Toxoplasma gondii MIR domain-containing protein (TGGT1_228630)

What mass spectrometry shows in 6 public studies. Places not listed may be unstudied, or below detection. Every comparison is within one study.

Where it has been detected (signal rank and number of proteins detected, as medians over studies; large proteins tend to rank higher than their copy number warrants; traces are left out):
- tachyzoites; #560 of 4400 (3 studies, 560 to 640)
- cultured cells; #560 of 2600 (1 study)

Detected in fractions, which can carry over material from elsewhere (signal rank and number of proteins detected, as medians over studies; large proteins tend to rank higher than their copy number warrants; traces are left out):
- tachyzoites, cytoskeleton; #280 of 980 (1 study)

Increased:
- Toxoplasma gondii infection vs uninfected, in cultured human cells: quantified only in infected (n=6)